Title: Homo sapiens NKAP domain containing 1 (C11orf57) [E9PQL5]

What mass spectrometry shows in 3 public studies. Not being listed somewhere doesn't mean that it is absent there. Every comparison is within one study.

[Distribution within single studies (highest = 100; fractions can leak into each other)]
* T47D cells 100, HCC38 cells 81, SUM149PT cells 69, BT-20 cells 68, down to MCF7 cells 41

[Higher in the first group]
* human Ff-I01 iPSCs differentiated into hepatocyte-like cells in 2D culture | day 4 of differentiation vs day 0 iPSCs | 1.6× (n=2)
* human Ff-I01 iPSCs differentiated into hepatocyte-like cells in 2D culture | day 7 of differentiation vs day 0 iPSCs | 2.3× (n=3)
* human Ff-I01 iPSCs differentiated into hepatocyte-like cells in 2D culture | day 9 of differentiation vs day 0 iPSCs | 2.6× (n=3)
* human Ff-I01 iPSCs differentiated into hepatocyte-like cells in 2D culture | day 11 of differentiation vs day 0 iPSCs | 2.4× (n=3)
* human Ff-I01 iPSCs differentiated into hepatocyte-like cells in 2D culture | day 13 of differentiation vs day 0 iPSCs | 2.1× (n=3)

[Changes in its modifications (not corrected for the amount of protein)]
* S92 phosphorylation (E9PSC8): human pluripotent stem cells differentiating into cerebral organoids | 4 days vs 0 min of differentiation | 1.5× higher (n=4)
* S92 phosphorylation (E9PSC8): human pluripotent stem cells differentiating into cerebral organoids | 8 days vs 0 min of differentiation | 1.5× higher (n=4)